== LTN1, E3 ubiquitin-protein ligase listerin, Homo sapiens (entries 1 to 245 of 491) ==

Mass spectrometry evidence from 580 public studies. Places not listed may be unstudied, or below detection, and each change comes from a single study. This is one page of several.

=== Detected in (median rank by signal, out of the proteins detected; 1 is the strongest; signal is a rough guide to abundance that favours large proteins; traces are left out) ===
urothelial cells: rank 480 of 7500 (1 study)
urothelial cells (Homo sapiens with BK polyomavirus): rank 500 of 7500 (1 study)
giant cell tumor of bone cells: rank 620 of 7000 (1 study)
fibroblasts (Homo sapiens with Human betaherpesvirus 5): rank 680 of 6900 (1 study)
renal proximal tubular epithelial cells (Homo sapiens with BK polyomavirus): rank 800 of 7500 (1 study)
renal proximal tubular epithelial cells: rank 820 of 7500 (1 study)
OCI-Ly1 cells: rank 930 of 7900 (1 study)
MRC-5 cells (Homo sapiens with Simian adenovirus Y25 with Severe acute respiratory syndrome coronavirus 2): rank 830 of 5900 (1 study)
fibroblasts (Homo sapiens with Murine respirovirus): rank 950 of 7300 (1 study)
HFFF2 cells (Homo sapiens with Human betaherpesvirus 5): rank 920 of 6800 (1 study)
THP-1 macrophages (Homo sapiens with Vaccinia virus): rank 950 of 7200 (1 study)
fibroblasts: rank 970 of 7300 (3 studies, 570 to 4500)
NCI-H929 cells: rank 1100 of 8500 (1 study)
HFFF-TERT fibroblasts (Homo sapiens with Human betaherpesvirus 5): rank 1000 of 7000 (2 studies, 920 to 1200)
kidney tubular epithelial cells: rank 1200 of 9200 (1 study)
cultured breast cell line: rank 1100 of 6900 (1 study)
UT-7 cells: rank 1000 of 5900 (1 study)
HEL92.1.7 cells: rank 1000 of 5800 (1 study)
skull bone marrow: rank 920 of 4300 (1 study)
osteosarcoma cells: rank 1200 of 7100 (1 study)
D283 Med cells: rank 1500 of 9600 (1 study)
lentoid bodies: rank 1400 of 8700 (1 study)
K029A cells: rank 1200 of 6600 (1 study)
foreskin fibroblasts: rank 1300 of 7200 (1 study)
JJN-3 cells: rank 1400 of 8400 (1 study)
fibroblasts (Homo sapiens with human cytomegalovirus): rank 1300 of 6600 (1 study)
HFFF-TERT fibroblasts (Homo sapiens with Vaccinia virus): rank 1300 of 6900 (2 studies, 1200 to 1400)
osteoblasts: rank 1300 of 7100 (1 study)
mesangial cells: rank 1300 of 6800 (1 study)
HFFF-TERT fibroblasts: rank 1300 of 6900 (2 studies, 1300 to 1400)
A549-hACE2 cells (Homo sapiens with Severe acute respiratory syndrome coronavirus 2): rank 1300 of 6700 (1 study)
A549-hACE2 cells: rank 1400 of 6700 (1 study)
NALM-6 cells: rank 1500 of 8100 (1 study)
1321N1 cells: rank 1800 of 11000 (1 study)
NCI-H1568 cells: rank 1500 of 7200 (1 study)
iPSC-derived neural cells: rank 1600 of 8300 (1 study)
A549 cells (Homo sapiens with Simian adenovirus Y25 with Severe acute respiratory syndrome coronavirus 2): rank 1500 of 6400 (1 study)
cervical squamous cell carcinoma cells: rank 1500 of 6300 (1 study)
SCaBER cells: rank 1400 of 5400 (1 study)
SET-2 cells: rank 1400 of 5900 (1 study)
naive pluripotent stem cells: rank 1200 of 4300 (1 study)
MM6 cells: rank 1400 of 5900 (1 study)
HFFF-TERT fibroblasts (Homo sapiens with human cytomegalovirus): rank 1400 of 5800 (1 study)
293T cells: rank 1600 of 7600 (1 study)
293T cells (Homo sapiens with Severe acute respiratory syndrome coronavirus 2): rank 1600 of 7600 (1 study)
placenta barrier model: rank 1600 of 7000 (1 study)
vertebra bone marrow: rank 1400 of 5400 (1 study)
U2OS cells: rank 1500 of 5900 (16 studies, middle half 1200 to 2000)
MEL202 R625G-DEG cells: rank 1700 of 7900 (1 study)
1BR3-hTERT cells: rank 1700 of 7400 (1 study)
U-87 MG cells: rank 1700 of 7900 (2 studies, 1600 to 1900)
myotubes: rank 1400 of 4800 (1 study)
embryoid bodies: rank 1700 of 7200 (1 study)
HFFF2 cells: rank 1600 of 6700 (1 study)
ML-2 cells: rank 1500 of 5800 (1 study)
PSN1 cells: rank 1900 of 8900 (1 study)
bone marrow plasma cells: rank 1600 of 5900 (1 study)
Mono-Mac-6 cells: rank 1600 of 6000 (1 study)
SaOS-2 cells: rank 1700 of 7000 (1 study)
HCT-15 cells: rank 1500 of 5400 (1 study)
RC-K8 cells: rank 1900 of 7800 (1 study)
iPSC-derived neuronal cells: rank 1800 of 7600 (1 study)
SK-BR-3 cells: rank 1600 of 5600 (1 study)
SIG-M5 cells: rank 1600 of 5800 (1 study)
Huh7 cells (Homo sapiens with Severe acute respiratory syndrome coronavirus 2): rank 1900 of 7600 (1 study)
organotypic epidermis: rank 1800 of 6700 (1 study)
low-grade serous ovarian cancer cells: rank 1300 of 3400 (1 study)
MM.1S cells: rank 1800 of 6800 (5 studies, 880 to 4600)
MRC-5 cells: rank 1500 of 4700 (2 studies, 900 to 2100)
A549 cells (Homo sapiens with Influenza B virus): rank 1600 of 5300 (1 study)
OCI-AML5 cells: rank 1700 of 5900 (1 study)
ERα-CALUX cells: rank 1500 of 4700 (1 study)
SW1990 cells: rank 1900 of 7000 (1 study)
HPNE cells: rank 1600 of 4900 (1 study)
SKM-1 cells: rank 1700 of 6000 (1 study)
bone marrow mesenchymal stem cells: rank 1700 of 5500 (2 studies, 900 to 2500)
RT-112 cells: rank 1200 of 2600 (1 study)
OCI-AML3 cells: rank 1800 of 6000 (1 study)
soleus muscle: rank 1800 of 5800 (1 study)
RS4;11 cells: rank 1800 of 5800 (1 study)
cultured cancer cells: rank 2100 of 8300 (1 study)
Flp-In T-REx 293 cells: rank 2200 of 8300 (1 study)
TIG-3 cells: rank 1900 of 6700 (1 study)
U-937 cells: rank 1900 of 6100 (4 studies, 880 to 2400)
A-498 cells: rank 2100 of 7400 (1 study)
pancreatic tumor: rank 2200 of 8200 (2 studies, 1500 to 3000)
LM2 cells: rank 2100 of 7400 (1 study)
PL-21 cells: rank 1900 of 5700 (1 study)
BT-20 cells: rank 2300 of 8100 (1 study)
pancreatic cancer cells: rank 2100 of 7000 (2 studies, 2100 to 2200)
pelvis bone marrow: rank 1900 of 5500 (1 study)
hTERT RPE-1 cells: rank 2200 of 7100 (3 studies, 760 to 2400)
MDA-MB-468 cells: rank 2000 of 6200 (4 studies, 2000 to 2800)
KBM-7 cells: rank 2300 of 7500 (1 study)
MAST109 cells: rank 2400 of 8700 (1 study)
Ramos cells: rank 2100 of 6600 (3 studies, 2100 to 2500)
EOL-1 cells: rank 2000 of 5900 (1 study)
KG-1a cells: rank 2000 of 6000 (1 study)
K562 cells: rank 2100 of 6200 (20 studies, middle half 1300 to 2700)
prostate tumor orthograft (Homo sapiens with Mus musculus): rank 1500 of 3100 (1 study)
RPMI-8226 cells: rank 2100 of 6200 (2 studies, 1900 to 2300)
ovarian clear cell carcinoma cells: rank 2100 of 6100 (1 study)
OPM-2 cells: rank 2400 of 8100 (1 study)
prefrontal cortex: rank 2500 of 8500 (1 study)
synovial membrane: rank 2300 of 7000 (1 study)
SK-MEL-147 cells: rank 2400 of 8000 (1 study)
cancer cell lines: rank 2300 of 6900 (2 studies, 1900 to 2700)
SUM159PT cells: rank 2100 of 6000 (4 studies, 1800 to 3400)
LP-1 cells: rank 2500 of 8100 (1 study)
KCNR cells: rank 2600 of 8700 (1 study)
Caco-2 cells: rank 2100 of 6000 (4 studies, 660 to 3300)
T-REx-293 cells: rank 2300 of 7100 (2 studies, 1300 to 3300)
WaGa cells (Homo sapiens with Merkel cell polyomavirus): rank 1800 of 4200 (1 study)
bladder cancer cell lines: rank 1900 of 4900 (1 study)
TEX cells: rank 2300 of 6800 (1 study)
UM-UC-3 cells: rank 1800 of 4100 (2 studies, 1700 to 1900)
Panc 10.05 cells: rank 2100 of 5500 (1 study)
MDA-MB-231-LM2 cells: rank 2100 of 5600 (1 study)
ARPE-19 cells: rank 2600 of 8300 (1 study)
Merkel cell carcinoma xenograft tumor (Homo sapiens with Mus musculus): rank 2900 of 11000 (1 study)
Huh7 cells (Homo sapiens with MERS coronavirus): rank 2400 of 6900 (1 study)
articular chondrocytes: rank 2400 of 7200 (1 study)
Hs 578T cells: rank 2200 of 5800 (1 study)
MKL-1 cells (Homo sapiens with Merkel cell polyomavirus): rank 1800 of 3900 (1 study)
trophoblast stem cells: rank 2100 of 5200 (2 studies, 1100 to 3100)
KG-1 cells: rank 2200 of 6000 (1 study)
LS180 cells: rank 3000 of 11000 (1 study)
A673 cells: rank 2200 of 5900 (2 studies, 1800 to 2600)
BxPC-3 cells: rank 1700 of 3400 (2 studies)
TT cells: rank 2600 of 8100 (1 study)
limbal epithelial stem cells: rank 1900 of 4100 (1 study)
pleura: rank 2200 of 5500 (1 study)
HaCaT cells (Homo sapiens with Human alphaherpesvirus 1): rank 2300 of 5800 (1 study)
SH-SY5Y cells: rank 2600 of 7500 (12 studies, middle half 1700 to 3100)
RKO cells: rank 2400 of 6500 (4 studies, 1400 to 3500)
NBL-S cells: rank 1900 of 3900 (1 study)
bone marrow stromal stem cells: rank 1800 of 3700 (1 study)
Kasumi-1 cells: rank 2300 of 5900 (1 study)
SK-MEL-28 cells: rank 3200 of 11000 (1 study)
skeletal muscle fibers: rank 1600 of 2800 (2 studies, 1600 to 1700)
BLM cells: rank 2700 of 7700 (1 study)
HaCaT cells: rank 2800 of 8400 (3 studies, 2300 to 4600)
A549 cells (Homo sapiens with Influenza A virus): rank 2600 of 7100 (4 studies, 1800 to 4100)
H460 cells: rank 2500 of 6500 (1 study)
SNU-423 cells: rank 2500 of 6600 (1 study)
germinal vesicle oocytes: rank 2400 of 6000 (1 study)
Ewing sarcoma xenograft tumors (Homo sapiens with Mus musculus): rank 2300 of 5600 (1 study)
MIA PaCa-2 cells: rank 2400 of 6100 (8 studies, middle half 1900 to 2800)
MOLM-13 cells: rank 2700 of 7600 (2 studies, 1800 to 3600)
WM239A cells: rank 2600 of 7200 (1 study)
Hep3B2.1-7 cells: rank 2500 of 6600 (1 study)
cholangiocytes: rank 2700 of 7500 (1 study)
intestinal epithelial cell monolayers: rank 2300 of 5500 (1 study)
A549 cells (Homo sapiens with Human adenovirus C serotype 5): rank 2300 of 5600 (1 study)
T47D cells: rank 2400 of 5900 (3 studies, 1500 to 3000)
SCC13 cells: rank 2100 of 4400 (1 study)
meibomian gland carcinoma cells: rank 1900 of 3800 (1 study)
BJ-5ta cells: rank 2500 of 6400 (1 study)
iPSC-derived cardiac cells: rank 2600 of 6800 (1 study)
glioblastoma cells: rank 2700 of 7200 (3 studies, 1600 to 4300)
OECM-1 cells: rank 2600 of 6700 (1 study)
SU.86.86 cells: rank 2800 of 7900 (1 study)
HEK293 Flp-In cells: rank 2900 of 8400 (1 study)
Mast97 cells: rank 3000 of 8700 (1 study)
mesenchymal stem cells: rank 2700 of 6900 (2 studies, 1600 to 3700)
HEK293 cells: rank 2700 of 7100 (30 studies, middle half 1800 to 3100)
GAMG cells: rank 2700 of 7000 (2 studies, 2300 to 3000)
PeTa cells: rank 1900 of 3700 (1 study)
H1299 cells: rank 2800 of 7500 (2 studies, 2700 to 2800)
NLF cells: rank 1900 of 3600 (1 study)
NCI-H838 cells: rank 1800 of 3100 (1 study)
MEG-01 cells: rank 2800 of 7300 (2 studies, 2600 to 2900)
NB4 cells: rank 2500 of 6000 (1 study)
tumor pericytes: rank 2400 of 5600 (1 study)
PC-3 cells: rank 2600 of 6400 (9 studies, middle half 1900 to 3600)
embryonic stem cells: rank 2800 of 7200 (5 studies, 1000 to 4300)
LS1034 cells: rank 2900 of 7900 (1 study)
urothelial tumoroids: rank 2000 of 3800 (1 study)
iPSC-derived cortical neurons: rank 2200 of 4600 (1 study)
A431 cells: rank 2900 of 7900 (1 study)
DLD-1 cells: rank 3100 of 8900 (3 studies, 3000 to 3300)
COR-L24 cells: rank 3100 of 8500 (1 study)
KYSE-270 cells: rank 3000 of 8300 (1 study)
MCF7 and T47D cells: rank 2900 of 7400 (1 study)
Huh7 cells: rank 2900 of 7500 (6 studies, 1900 to 4600)
Ewing sarcoma cells: rank 2900 of 7300 (1 study)
diffuse intrinsic pontine glioma cells: rank 2100 of 4100 (1 study)
H4 cells: rank 2400 of 5100 (1 study)
22Rv1 cells: rank 2900 of 7300 (1 study)
Flp-In 293 cells: rank 3000 of 7700 (1 study)
intestinal organoid monolayers (Homo sapiens with microbial community): rank 2700 of 6300 (1 study)
cancer-associated fibroblasts: rank 2800 of 6700 (2 studies, 2200 to 3400)
N/TERT keratinocytes: rank 2300 of 4700 (1 study)
HT-1080 cells: rank 2400 of 5000 (5 studies, 1600 to 2800)
pelvis: rank 2500 of 5400 (1 study)
KM12 cells: rank 2500 of 5500 (2 studies, 2200 to 2800)
retinal pigment epithelium: rank 2900 of 7100 (1 study)
sperm: rank 2800 of 6800 (2 studies, 1600 to 4100)
HCCLM3 cells: rank 2600 of 5800 (1 study)
liver sinusoidal endothelial cells: rank 2800 of 6800 (1 study)
MCF-7 cells: rank 3000 of 7300 (12 studies, middle half 2400 to 3800)
T24 cells: rank 3100 of 7700 (2 studies, 1500 to 4600)
A1847 cells: rank 2300 of 4400 (1 study)
dermal microvascular endothelial cells: rank 2800 of 6700 (2 studies, 2300 to 3400)
lymphoma cell lines: rank 3300 of 9100 (1 study)
HEL cells: rank 2600 of 5500 (1 study)
NB1 cells: rank 3200 of 8300 (2 studies, 2100 to 4300)
A2780 cells: rank 3100 of 7600 (2 studies, 2800 to 3300)
lung: rank 3300 of 8800 (3 studies, 3100 to 3700)
iPSC-derived neurons: rank 3100 of 7500 (4 studies, 2300 to 3900)
HT-29 cells: rank 3200 of 8300 (4 studies, 1500 to 5100)
HMC3 cells: rank 3200 of 8100 (2 studies, 2500 to 3900)
OCI-AML2 cells: rank 2600 of 5200 (2 studies, 2200 to 3000)
A375 cells: rank 2800 of 6000 (10 studies, middle half 2400 to 3300)
NCI-H1975 cells: rank 3200 of 7900 (1 study)
Calu-3 cells (Homo sapiens with Severe acute respiratory syndrome coronavirus 2): rank 3100 of 7400 (2 studies, 2600 to 3600)
HUVEC-CS cells: rank 2800 of 5900 (1 study)
iPSC-derived endothelial cells: rank 3000 of 6700 (1 study)
A549 cells: rank 3000 of 7100 (20 studies, middle half 2300 to 3900)
HAP1 cells: rank 3100 of 7100 (11 studies, middle half 1800 to 3300)
U1 cells (Homo sapiens with Human immunodeficiency virus 1): rank 2900 of 6400 (1 study)
EA.hy926 cells: rank 3200 of 7900 (2 studies, 2800 to 3600)
vertebra: rank 2800 of 5700 (1 study)
hepatic progenitor cells: rank 2100 of 3400 (1 study)
bone marrow mesenchymal stromal cells: rank 2800 of 5800 (1 study)
OVCAR-3 cells: rank 3400 of 8700 (2 studies, 3100 to 3800)
enteroids: rank 2900 of 6300 (1 study)
cardiac organoids: rank 3000 of 6600 (1 study)
RPE1 cells: rank 2600 of 5100 (2 studies, 2300 to 3000)
QH cells: rank 2200 of 3500 (1 study)
HMy2.C1R cells: rank 3300 of 7700 (1 study)
neural progenitor cells: rank 2600 of 4900 (2 studies, 1400 to 3900)
Caco-2 cells (Homo sapiens with Severe acute respiratory syndrome coronavirus 2): rank 3000 of 6300 (2 studies, 2700 to 3200)
UPMD2 cells: rank 2100 of 3200 (1 study)
melanoma: rank 3200 of 7400 (2 studies, 2000 to 4400)
OKF6/TERT1 cells: rank 2400 of 4100 (1 study)
midbrain organoids: rank 3000 of 6300 (1 study)
trophectoderm stem cells: rank 2100 of 3000 (1 study)
iPSC-derived myoblasts: rank 2900 of 5700 (1 study)
NCI-H660 cells: rank 3700 of 9500 (1 study)
skin organoid epidermis: rank 3200 of 7100 (1 study)
ME-1 cells: rank 2900 of 5800 (1 study)
2-cell embryo: rank 3000 of 6100 (1 study)
trophectoderm-like cells: rank 3600 of 8600 (1 study)
HEK293T cells: rank 3100 of 6300 (27 studies, middle half 2000 to 3500)